**VIT_05s0077g02040, FAA_hydrolase domain-containing protein, Vitis vinifera [D7SYB8]**

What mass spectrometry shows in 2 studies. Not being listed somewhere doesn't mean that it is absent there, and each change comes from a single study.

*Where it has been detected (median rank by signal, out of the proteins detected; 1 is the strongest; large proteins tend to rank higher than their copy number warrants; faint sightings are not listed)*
• leaf petiole | #2500 of 3900 (1 study)

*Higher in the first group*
• veraison vs pre-veraison [berry mesocarp of Niagara Rosada grapevine]: 2.3× (n=3)
• post-veraison vs pre-veraison [berry mesocarp of Niagara Rosada grapevine]: 4.3× (n=3)